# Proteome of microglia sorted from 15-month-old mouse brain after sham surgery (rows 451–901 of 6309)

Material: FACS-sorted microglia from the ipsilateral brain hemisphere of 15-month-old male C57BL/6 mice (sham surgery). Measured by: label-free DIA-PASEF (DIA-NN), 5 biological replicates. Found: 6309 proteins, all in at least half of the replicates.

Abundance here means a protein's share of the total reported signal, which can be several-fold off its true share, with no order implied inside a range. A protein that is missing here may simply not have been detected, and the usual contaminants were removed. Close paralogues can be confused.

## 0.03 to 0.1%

| Gene name | Name |
| --- | --- |
| 4931406C07Rik | RIKEN cDNA 4931406C07 gene |
| Acaa2 | 3-ketoacyl-CoA thiolase, mitochondrial |
| Actl6a | Actin-like protein 6A |
| Adh5 | Alcohol dehydrogenase class-3 |
| Aldh6a1 | Methylmalonate-semialdehyde/malonate-semialdehyde dehydrogenase [acylating], mitochondrial |
| Anxa2 | Annexin A2 |
| Anxa6 | Annexin A6 |
| Anxa7 | Annexin A7 |
| Arb2a | Cotranscriptional regulator ARB2A |
| Arpc1b | Actin-related protein 2/3 complex subunit 1B |
| Arpc3 | Actin-related protein 2/3 complex subunit 3 |
| Asph | Aspartyl/asparaginyl beta-hydroxylase |
| Atp5f1e | ATP synthase F(1) complex subunit epsilon, mitochondrial |
| Atp6v1g1 | V-type proton ATPase subunit G 1 |
| Bacc1 | BPTF-associated chromatin complex component 1 |
| C1qc | Complement C1q subcomponent subunit C |
| Calu | Calumenin |
| Camk1 | Calcium/calmodulin-dependent protein kinase type 1 |
| Caprin1 | Caprin-1 |
| Cbx1 | Chromobox protein homolog 1 |
| Cct8 | T-complex protein 1 subunit theta |
| Cd180 | CD180 antigen |
| Cdc42 | Cell division control protein 42 homolog |
| Chmp1b1 | Charged multivesicular body protein 1B1 |
| Chmp4b | Charged multivesicular body protein 4b |
| Cmpk1 | UMP-CMP kinase |
| Cox6b1 | Cytochrome c oxidase subunit 6B1 |
| Cpsf6 | Cleavage and polyadenylation specificity factor subunit 6 |
| Creb1 | Cyclic AMP-responsive element-binding protein 1 |
| Cryba4 | Beta-crystallin A4 |
| Ctsa | Lysosomal protective protein |
| Ctsh | Pro-cathepsin H |
| Cyb5b | Cytochrome b5 type B |
| Cyb5r3 | NADH-cytochrome b5 reductase 3 |
| Cyfip1 | Cytoplasmic FMR1-interacting protein 1 |
| Decr1 | 2,4-dienoyl-CoA reductase [(3E)-enoyl-CoA-producing], mitochondrial |
| Dek | Protein DEK |
| Dguok | Deoxyguanosine kinase, mitochondrial |
| Dusp3 | Dual specificity protein phosphatase 3 |
| Dynlrb1 | Dynein light chain roadblock-type 1 |
| Ehd4 | EH domain-containing protein 4 |
| Elmo1 | Engulfment and cell motility protein 1 |
| Elob | Elongin-B |
| Epb41l2 | Band 4.1-like protein 2 |
| Erlin2 | Erlin-2 |
| Esd | S-formylglutathione hydrolase |
| Fcgr2 | Low affinity immunoglobulin gamma Fc region receptor II |
| Ftl1 | Ferritin light chain 1 |
| Ganab | Neutral alpha-glucosidase AB |
| Gatd3 | Glutamine amidotransferase-like class 1 domain-containing protein 3, mitochondrial |
| Gja1 | Gap junction alpha-1 protein |
| Gmfb | Glia maturation factor beta |
| Gng12 | Guanine nucleotide-binding protein G(I)/G(S)/G(O) subunit gamma-12 |
| Gngt2 | Guanine nucleotide-binding protein G(I)/G(S)/G(O) subunit gamma-T2 |
| Got1 | Aspartate aminotransferase, cytoplasmic |
| Gpd2 | Glycerol-3-phosphate dehydrogenase, mitochondrial |
| Gpi | Glucose-6-phosphate isomerase |
| Grb2 | Growth factor receptor-bound protein 2 |
| Gsto1 | Glutathione S-transferase omega-1 |
| Hadha | Trifunctional enzyme subunit alpha, mitochondrial |
| Hbb-bs | Beta-globin |
| Hcfc1 | Host cell factor 1 |
| Hexa | Beta-hexosaminidase subunit alpha |
| Hk2 | Hexokinase-2 |
| Hmgn2 | Non-histone chromosomal protein HMG-17 |
| Hp1bp3 | Heterochromatin protein 1-binding protein 3 |
| Hspa4 | Heat shock 70 kDa protein 4 |
| Kpna3 | Importin subunit alpha-4 |
| Lamtor2 | Ragulator complex protein LAMTOR2 |
| Lgals9 | Galectin-9 |
| Lsm3 | U6 snRNA-associated Sm-like protein LSm3 |
| Lsm6 | U6 snRNA-associated Sm-like protein LSm6 |
| Ly86 | Lymphocyte antigen 86 |
| Lzic | Protein LZIC |
| M6pr | Cation-dependent mannose-6-phosphate receptor |
| Man2b1 | Lysosomal alpha-mannosidase |
| Mapk1 | Mitogen-activated protein kinase 1 |
| Mcfd2 | Multiple coagulation factor deficiency protein 2 homolog |
| Mpeg1 | Macrophage-expressed gene 1 protein |
| Myl1 | Myosin light chain 1/3, skeletal muscle isoform |
| Naaa | N-acylethanolamine-hydrolyzing acid amidase |
| Nckap1l | Nck-associated protein 1-like |
| Ndufa2 | NADH dehydrogenase [ubiquinone] 1 alpha subcomplex subunit 2 |
| Ndufb10 | NADH dehydrogenase [ubiquinone] 1 beta subcomplex subunit 10 |
| Ndufb3 | NADH dehydrogenase [ubiquinone] 1 beta subcomplex subunit 3 |
| Ndufs2 | NADH dehydrogenase [ubiquinone] iron-sulfur protein 2, mitochondrial |
| Ndufv2 | NADH dehydrogenase [ubiquinone] flavoprotein 2, mitochondrial |
| Necap2 | Adaptin ear-binding coat-associated protein 2 |
| Nedd8 | Ubiquitin-like protein NEDD8 |
| Nipsnap1 | Protein NipSnap homolog 1 |
| Nipsnap2 | Protein NipSnap homolog 2 |
| Npl | N-acetylneuraminate lyase |
| Nsfl1c | NSFL1 cofactor p47 |
| Ostf1 | Osteoclast-stimulating factor 1 |
| P2ry12 | P2Y purinoceptor 12 |
| Pabpn1 | Polyadenylate-binding protein 2 |
| Pcbp2 | Poly(rC)-binding protein 2 |
| Pdha1 | Pyruvate dehydrogenase E1 component subunit alpha, somatic form, mitochondrial |
| Pdhb | Pyruvate dehydrogenase E1 component subunit beta, mitochondrial |
| Pgls | 6-phosphogluconolactonase |
| Pgrmc1 | Membrane-associated progesterone receptor component 1 |
| Phyhd1 | Phytanoyl-CoA dioxygenase domain-containing protein 1 |
| Ppp1ca | Serine/threonine-protein phosphatase PP1-alpha catalytic subunit |
| Psma4 | Proteasome subunit alpha type-4 |
| Psmb2 | Proteasome subunit beta type-2 |
| Psmb8 | Proteasome subunit beta type-8 |
| Pspc1 | Paraspeckle component 1 |
| Rab18 | Ras-related protein Rab-18 |
| Rab1a | Ras-related protein Rab-1A |
| Rab2a | Ras-related protein Rab-2A |
| Rab5a | Ras-related protein Rab-5A |
| Rad23b | UV excision repair protein RAD23 homolog B |
| Raly | RNA-binding protein Raly |
| Rangap1 | Ran GTPase-activating protein 1 |
| Rpl18 | Large ribosomal subunit protein eL18 |
| Rpl26 | Large ribosomal subunit protein uL24 |
| Rpl38 | Large ribosomal subunit protein eL38 |
| Rpl7 | Large ribosomal subunit protein uL30 |
| Rpl9 | Large ribosomal subunit protein uL6 |
| Rpn2 | Dolichyl-diphosphooligosaccharide--protein glycosyltransferase subunit 2 |
| Rps10 | Small ribosomal subunit protein eS10 |
| Rps16 | Small ribosomal subunit protein uS9 |
| Rps20 | Small ribosomal subunit protein uS10 |
| Rps28 | Small ribosomal subunit protein eS28 |
| Rps4x | Small ribosomal subunit protein eS4 |
| Rps8 | Small ribosomal subunit protein eS8 |
| Rps9 | Small ribosomal subunit protein uS4 |
| Ruvbl2 | RuvB-like 2 |
| S100a13 | Protein S100-A13 |
| Serbp1 | SERPINE1 mRNA-binding protein 1 |
| Sf3a1 | Splicing factor 3A subunit 1 |
| Sf3b2 | Splicing factor 3B subunit 2 |
| Sf3b3 | Splicing factor 3B subunit 3 |
| Sf3b4 | Splicing factor 3B subunit 4 |
| Sh3glb1 | Endophilin-B1 |
| Slmap | Sarcolemmal membrane-associated protein |
| Smap | Small acidic protein |
| Smarcc2 | SWI/SNF complex subunit SMARCC2 |
| Smc1a | Structural maintenance of chromosomes protein 1A |
| Snap25 | Synaptosomal-associated protein 25 |
| Snrpa1 | U2 small nuclear ribonucleoprotein A' |
| Snx5 | Sorting nexin-5 |
| Stip1 | Stress-induced-phosphoprotein 1 |
| Suclg2 | Succinate--CoA ligase [GDP-forming] subunit beta, mitochondrial |
| Sumo2 | Small ubiquitin-related modifier 2 |
| Tagln2 | Transgelin-2 |
| Tfg | TFG protein |
| Tmed7 | Transmembrane emp24 domain-containing protein 7 |
| Tmem109 | Voltage-gated monoatomic cation channel TMEM109 |
| Tmem119 | Transmembrane protein 119 |
| Tppp | Tubulin polymerization-promoting protein |
| Trmt112 | Multifunctional methyltransferase subunit TRM112-like protein |
| Tufm | Elongation factor Tu, mitochondrial |
| Twf2 | Twinfilin-2 |
| U2af1 | Splicing factor U2AF 35 kDa subunit |
| Uap1l1 | UDP-N-acetylhexosamine pyrophosphorylase-like protein 1 |
| Uba1 | Ubiquitin-like modifier-activating enzyme 1 |
| Ube2d2b | Ubiquitin-conjugating enzyme E2 D2B |
| Ufm1 | Ubiquitin-fold modifier 1 |
| Uqcrb | Cytochrome b-c1 complex subunit 7 |
| Usp5 | Ubiquitin carboxyl-terminal hydrolase 5 |
| Vamp8 | Vesicle-associated membrane protein 8 |
| Vwa5a | von Willebrand factor A domain-containing protein 5A |
| Zc3h6 | Zinc finger CCCH domain-containing protein 6 |

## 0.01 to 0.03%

| Symbol | Description |
| --- | --- |
| Abat | 4-aminobutyrate aminotransferase, mitochondrial |
| Abracl | Costars family protein ABRACL |
| Acaa1a | 3-ketoacyl-CoA thiolase A, peroxisomal |
| Acadl | Long-chain specific acyl-CoA dehydrogenase, mitochondrial |
| Acp1 | Low molecular weight phosphotyrosine protein phosphatase |
| Actn4 | Alpha-actinin-4 |
| Actr1a | Alpha-centractin |
| Ahcy | Adenosylhomocysteinase |
| Ak2 | Adenylate kinase 2, mitochondrial |
| Akr1e2 | 1,5-anhydro-D-fructose reductase |
| Aldoc | Fructose-bisphosphate aldolase C |
| Apbb1ip | Amyloid beta A4 precursor protein-binding family B member 1-interacting protein |
| Api5 | Apoptosis inhibitor 5 |
| Apoe | Apolipoprotein E |
| Arl8b | ADP-ribosylation factor-like protein 8B |
| As3mt | Arsenite methyltransferase |
| Atp1a1 | Sodium/potassium-transporting ATPase subunit alpha-1 |
| Atp1b1 | Sodium/potassium-transporting ATPase subunit beta-1 |
| Atp2a2 | Sarcoplasmic/endoplasmic reticulum calcium ATPase 2 |
| Atp5if1 | ATPase inhibitor, mitochondrial |
| Atp5mg | ATP synthase F(0) complex subunit g, mitochondrial |
| Atp5po | ATP synthase peripheral stalk subunit OSCP, mitochondrial |
| Atp6v1b2 | V-type proton ATPase subunit B, brain isoform |
| Bcap31 | B-cell receptor-associated protein 31 |
| Bclaf1 | Bcl-2-associated transcription factor 1 |
| Blvra | Biliverdin reductase A |
| Bphl | Serine hydrolase BPHL |
| Btf3l4 | Transcription factor BTF3 homolog 4 |
| Bub3 | Mitotic checkpoint protein BUB3 |
| Cat | Catalase |
| Cbr1 | Carbonyl reductase [NADPH] 1 |
| Ccdc190 | Coiled-coil domain-containing protein 190 |
| Cct2 | T-complex protein 1 subunit beta |
| Cct3 | T-complex protein 1 subunit gamma |
| Cct5 | T-complex protein 1 subunit epsilon |
| Cdc37 | Hsp90 co-chaperone Cdc37 |
| Celf2 | CUGBP Elav-like family member 2 |
| Cenpv | Centromere protein V |
| Chchd3 | MICOS complex subunit Mic19 |
| Clint1 | Clathrin interactor 1 |
| Cmpk2 | UMP-CMP kinase 2, mitochondrial |
| Commd3 | COMM domain-containing protein 3 |
| Coro1b | Coronin-1B |
| Creld2 | Protein disulfide isomerase Creld2 |
| Csnk2b | Casein kinase II subunit beta |
| Cstf2 | Cleavage stimulation factor subunit 2 |
| Ctbp1 | C-terminal-binding protein 1 |
| Ctsc | Dipeptidyl peptidase 1 |
| Ctsf | Cathepsin F |
| Cuta | Protein CutA |
| Cycs | Cytochrome c, somatic |
| Dad1 | Dolichyl-diphosphooligosaccharide--protein glycosyltransferase subunit DAD1 |
| Dazap1 | DAZ-associated protein 1 |
| Dbnl | Drebrin-like protein |
| Dcps | m7GpppX diphosphatase |
| Dctn2 | Dynactin subunit 2 |
| Ddost | Dolichyl-diphosphooligosaccharide--protein glycosyltransferase 48 kDa subunit |
| Ddt | D-dopachrome decarboxylase |
| Ddx1 | ATP-dependent RNA helicase DDX1 |
| Dis3 | Exosome complex exonuclease RRP44 |
| Dld | Dihydrolipoyl dehydrogenase, mitochondrial |
| Dlst | Dihydrolipoyllysine-residue succinyltransferase component of 2-oxoglutarate dehydrogenase complex, mitochondrial |
| Dnajc8 | DnaJ homolog subfamily C member 8 |
| Dnm2 | Dynamin-2 |
| Dnttip2 | Deoxynucleotidyltransferase terminal-interacting protein 2 |
| Dock2 | Dedicator of cytokinesis protein 2 |
| Dock8 | Dedicator of cytokinesis protein 8 |
| Dr1 | Protein Dr1 |
| Dsp | Desmoplakin |
| Echs1 | Enoyl-CoA hydratase, mitochondrial |
| Eci1 | Enoyl-CoA delta isomerase 1, mitochondrial |
| Eftud2 | 116 kDa U5 small nuclear ribonucleoprotein component |
| Eif1 | Eukaryotic translation initiation factor 1 |
| Eif3j1 | Eukaryotic translation initiation factor 3 subunit J-A |
| Eif4a3 | Eukaryotic initiation factor 4A-III |
| Eif6 | Eukaryotic translation initiation factor 6 |
| Eloc | Elongin-C |
| Evl | Ena/VASP-like protein |
| Fabp5 | Fatty acid-binding protein 5 |
| Fam98b | Protein FAM98B |
| Fbl | rRNA 2'-O-methyltransferase fibrillarin |
| Fcgr3 | Low affinity immunoglobulin gamma Fc region receptor III |
| Fh | Fumarate hydratase, mitochondrial |
| Fis1 | Mitochondrial fission 1 protein |
| Fkbp3 | Peptidyl-prolyl cis-trans isomerase FKBP3 |
| Flna | Filamin-A |
| Fth1 | Ferritin heavy chain |
| Fubp3 | Far upstream element (FUSE) binding protein 3 |
| G3bp1 | Ras GTPase-activating protein-binding protein 1 |
| Gar1 | H/ACA ribonucleoprotein complex subunit 1 |
| Gatm | Glycine amidinotransferase, mitochondrial |
| Glo1 | Lactoylglutathione lyase |
| Glrx | Glutaredoxin-1 |
| Gmfg | Glia maturation factor gamma |
| Gnas | Guanine nucleotide-binding protein G(s) subunit alpha isoforms XLas |
| Gng10 | Guanine nucleotide-binding protein G(I)/G(S)/G(O) subunit gamma-10 |
| Gng5 | Guanine nucleotide-binding protein G(I)/G(S)/G(O) subunit gamma-5 |
| Gns | N-acetylglucosamine-6-sulfatase |
| Gpd1l | Glycerol-3-phosphate dehydrogenase 1-like protein |
| Gpr37l1 | G-protein coupled receptor 37-like 1 |
| Gss | Glutathione synthetase |
| H2bc21 | Histone H2B type 2-E |
| Hadh | Hydroxyacyl-coenzyme A dehydrogenase, mitochondrial |
| Hars1 | Histidine--tRNA ligase, cytoplasmic |
| Hdhd2 | Haloacid dehalogenase-like hydrolase domain-containing protein 2 |
| Hdlbp | Vigilin |
| Hmox2 | Heme oxygenase 2 |
| Hsbp1 | Heat shock factor-binding protein 1 |
| Hsd17b11 | Estradiol 17-beta-dehydrogenase 11 |
| Hyou1 | Hypoxia up-regulated protein 1 |
| Idh1 | Isocitrate dehydrogenase [NADP] cytoplasmic |
| Ighg2c | Immunoglobulin heavy constant gamma 2C |
| Ikzf1 | DNA-binding protein Ikaros |
| Il16 | Pro-interleukin-16 |
| Ints14 | Integrator complex subunit 14 |
| Irag2 | Inositol 1,4,5-triphosphate receptor associated 2 |
| Itgb6 | Integrin beta-6 |
| Ivd | Isovaleryl-CoA dehydrogenase, mitochondrial |
| Khdrbs3 | KH domain-containing, RNA-binding, signal transduction-associated protein 3 |
| Lamtor4 | Ragulator complex protein LAMTOR4 |
| Lap3 | Cytosol aminopeptidase |
| Lims1 | LIM and senescent cell antigen-like-containing domain protein 1 |
| Lman2 | Vesicular integral-membrane protein VIP36 |
| Lpxn | Leupaxin |
| Lrpap1 | Alpha-2-macroglobulin receptor-associated protein |
| Lrrc59 | Leucine-rich repeat-containing protein 59 |
| Lsm2 | U6 snRNA-associated Sm-like protein LSm2 |
| Lsm7 | U6 snRNA-associated Sm-like protein LSm7 |
| Luc7l2 | Putative RNA-binding protein Luc7-like 2 |
| Lypla1 | Acyl-protein thioesterase 1 |
| Mat2b | Methionine adenosyltransferase 2 subunit beta |
| Matr3 | Matrin-3 |
| Mbnl1 | Muscleblind-like protein 1 |
| Mob1b/Mob1a | MOB kinase activator 1B |
| Mta2 | Metastasis-associated protein MTA2 |
| Mtap | S-methyl-5'-thioadenosine phosphorylase |
| Mtdh | Protein LYRIC |
| Mydgf | Myeloid-derived growth factor |
| Myef2 | Myelin expression factor 2 |
| Myg1 | MYG1 exonuclease |
| Nans | N-acetylneuraminate-9-phosphate synthase |
| Nap1l1 | Nucleosome assembly protein 1-like 1 |
| Nap1l4 | Nucleosome assembly protein 1-like 4 |
| Napa | Alpha-soluble NSF attachment protein |
| Nars1 | Asparagine--tRNA ligase, cytoplasmic |
| Naxe | NAD(P)H-hydrate epimerase |
| Ndufb4 | NADH dehydrogenase [ubiquinone] 1 beta subcomplex subunit 4 |
| Ndufb5 | NADH dehydrogenase [ubiquinone] 1 beta subcomplex subunit 5, mitochondrial |
| Ndufs4 | NADH dehydrogenase [ubiquinone] iron-sulfur protein 4, mitochondrial |
| Ndufs7 | NADH dehydrogenase [ubiquinone] iron-sulfur protein 7, mitochondrial |
| Nhp2 | H/ACA ribonucleoprotein complex subunit 2 |
| Nme2 | Nucleoside diphosphate kinase B |
| Nptn | Neuroplastin |
| Nr2c2 | Nuclear receptor subfamily 2 group C member 2 |
| Nras | GTPase NRas |
| Nup153 | Nuclear pore complex protein Nup153 |
| Nup93 | Nuclear pore complex protein Nup93 |
| Oat | Ornithine aminotransferase, mitochondrial |
| Otub1 | Ubiquitin thioesterase OTUB1 |
| Pa2g4 | Proliferation-associated protein 2G4 |
| Pak2 | Serine/threonine-protein kinase PAK 2 |
| Pcmt1 | Protein-L-isoaspartate(D-aspartate) O-methyltransferase |
| Pcnp | PEST proteolytic signal-containing nuclear protein |
| Pdap1 | 28 kDa heat- and acid-stable phosphoprotein |
| Pdcd5 | Programmed cell death protein 5 |
| Pdcd6 | Programmed cell death protein 6 |
| Pfdn1 | Prefoldin subunit 1 |
| Pfdn2 | Prefoldin subunit 2 |
| Pfdn6 | Prefoldin subunit 6 |
| Phb2 | Prohibitin-2 |
| Phf5a | PHD finger-like domain-containing protein 5A |
| Picalm | Phosphatidylinositol-binding clathrin assembly protein |
| Pip4k2a | Phosphatidylinositol 5-phosphate 4-kinase type-2 alpha |
| Pitpna | Phosphatidylinositol transfer protein alpha isoform |
| Pla2g15 | Lysosomal phospholipase A and acyltransferase |
| Polr2e | DNA-directed RNA polymerases I, II, and III subunit RPABC1 |
| Ppa2 | Inorganic pyrophosphatase 2, mitochondrial |
| Ppih | Peptidyl-prolyl cis-trans isomerase H |
| Ppm1g | Protein phosphatase 1G |
| Ppp1cc | Serine/threonine-protein phosphatase PP1-gamma catalytic subunit |
| Ppp1r18 | Phostensin |
| Ppp1r7 | Protein phosphatase 1 regulatory subunit 7 |
| Ppp2cb | Serine/threonine-protein phosphatase 2A catalytic subunit beta isoform |
| Ppp3r1 | Calcineurin subunit B type 1 |
| Prkar1a | cAMP-dependent protein kinase type I-alpha regulatory subunit |
| Prpf19 | Pre-mRNA-processing factor 19 |
| Prpf40a | Pre-mRNA-processing factor 40 homolog A |
| Psat1 | Phosphoserine aminotransferase |
| Psma1 | Proteasome subunit alpha type-1 |
| Psmb3 | Proteasome subunit beta type-3 |
| Psmd14 | 26S proteasome non-ATPase regulatory subunit 14 |
| Psmd4 | 26S proteasome non-ATPase regulatory subunit 4 |
| Psmd8 | 26S proteasome non-ATPase regulatory subunit 8 |
| Ptges3 | Prostaglandin E synthase 3 |
| Ptpa | Serine/threonine-protein phosphatase 2A activator |
| Ptpn1 | Tyrosine-protein phosphatase non-receptor type 1 |
| Puf60 | Poly(U)-binding-splicing factor PUF60 |
| Pura | Transcriptional activator protein Pur-alpha |
| Qrsl1 | Glutamyl-tRNA(Gln) amidotransferase subunit A, mitochondrial |
| Rab5b | Ras-related protein Rab-5B |
| Rac2 | Ras-related C3 botulinum toxin substrate 2 |
| Ralb | Ras-related protein Ral-B |
| Rbm25 | RNA-binding protein 25 |
| Rbm39 | RNA-binding protein 39 |
| Rcc2 | Protein RCC2 |
| Rp2 | Protein XRP2 |
| Rpl12 | Large ribosomal subunit protein uL11 |
| Rpl14 | Large ribosomal subunit protein eL14 |
| Rpl27 | Large ribosomal subunit protein eL27 |
| Rpl27a | Large ribosomal subunit protein uL15 |
| Rpl35a | Large ribosomal subunit protein eL33 |
| Rpl7a | Large ribosomal subunit protein eL8 |
| Rprd1b | Regulation of nuclear pre-mRNA domain-containing protein 1B |
| Rps11 | Small ribosomal subunit protein uS17 |
| Rps15a | Small ribosomal subunit protein uS8 |
| Rps27 | Small ribosomal subunit protein eS27 |
| Rps27l | Small ribosomal subunit protein eS27-like |
| Rps6 | Small ribosomal subunit protein eS6 |
| Rps6ka1 | Ribosomal protein S6 kinase alpha-1 |
| Rsu1 | Ras suppressor protein 1 |
| Rtcb | RNA-splicing ligase RtcB homolog |
| Rtn1 | Reticulon-1 |
| Rtn3 | Reticulon-3 |
| RTRAF | RNA transcription, translation and transport factor protein |
| Safb2 | Scaffold attachment factor B2 |
| Sars1 | Serine--tRNA ligase, cytoplasmic |
| Sdf4 | 45 kDa calcium-binding protein |
| Sec13 | Protein SEC13 homolog |
| Septin2 | Septin-2 |
| Septin7 | Septin-7 |
| Septin8 | Septin-8 |
| Serpinb1a | Leukocyte elastase inhibitor A |
| Sf1 | Splicing factor 1 |
| Sf3a2 | Splicing factor 3A subunit 2 |
| Sf3a3 | Splicing factor 3A subunit 3 |
| Sf3b1 | Splicing factor 3B subunit 1 |
| Sh3kbp1 | SH3 domain-containing kinase-binding protein 1 |
| Sirt2 | NAD-dependent protein deacetylase sirtuin-2 |
| Skp1 | S-phase kinase-associated protein 1 |
| Slc1a2 | Excitatory amino acid transporter 2 |
| Slc2a1 | Solute carrier family 2, facilitated glucose transporter member 1 |
| Smap2 | Stromal membrane-associated protein 2 |
| Snx1 | Sorting nexin-1 |
| Snx18 | Sorting nexin-18 |
| Snx3 | Sorting nexin-3 |
| Sparc | SPARC |
| Spcs3 | Signal peptidase complex subunit 3 |
| Sqor | Sulfide:quinone oxidoreductase, mitochondrial |
| Srm | Spermidine synthase |
| Srrm1 | Serine/arginine repetitive matrix protein 1 |
| Srrm2 | Serine/arginine repetitive matrix protein 2 |
| Srrt | Serrate RNA effector molecule homolog |
| Ssb | Lupus La protein homolog |
| Stat1 | Signal transducer and activator of transcription 1 |
| Sting1 | Stimulator of interferon genes protein |
| Stmn1 | Stathmin |
| Suclg1 | Succinate--CoA ligase [ADP/GDP-forming] subunit alpha, mitochondrial |
| Sumo1 | Small ubiquitin-related modifier 1 |
| Taf15 | TAF15 RNA polymerase II, TATA box binding protein (TBP)-associated factor |
| Tax1bp3 | Tax1-binding protein 3 |
| Tbcd | Tubulin-specific chaperone D |
| Tcea1 | Transcription elongation factor A protein 1 |
| Tcirg1 | V-type proton ATPase subunit a |
| Tcof1 | Treacle protein |
| Tf | Serotransferrin |
| Tgm2 | Protein-glutamine gamma-glutamyltransferase 2 |
| Thy1 | Thy-1 membrane glycoprotein |
| Timm13 | Mitochondrial import inner membrane translocase subunit Tim13 |
| Tmed4 | Transmembrane emp24 domain-containing protein 4 |
| Tnfaip8l2 | Tumor necrosis factor alpha-induced protein 8-like protein 2 |
| Tor1aip1 | Torsin-1A-interacting protein 1 |
| Tpr | Nucleoprotein TPR |
| Tpt1 | Translationally-controlled tumor protein |
| Tra2a | Transformer-2 protein homolog alpha |
| Txndc17 | Thioredoxin domain-containing protein 17 |
| Uba2 | SUMO-activating enzyme subunit 2 |
| Ubqln1 | Ubiquilin-1 |
| Usp14 | Ubiquitin carboxyl-terminal hydrolase 14 |
| Vapb | Vesicle-associated membrane protein-associated protein B |
| Vma21 | Vacuolar ATPase assembly integral membrane protein Vma21 |
| Vps26a | Vacuolar protein sorting-associated protein 26A |
| Vps29 | Vacuolar protein sorting-associated protein 29 |
| Vps35 | Vacuolar protein sorting-associated protein 35 |
| Vrk1 | Serine/threonine-protein kinase VRK1 |
| Wipf1 | WAS/WASL-interacting protein family member 1 |
| Znf207 | BUB3-interacting and GLEBS motif-containing protein ZNF207 |
| Zzef1 | Zinc finger ZZ-type and EF-hand domain-containing protein 1 |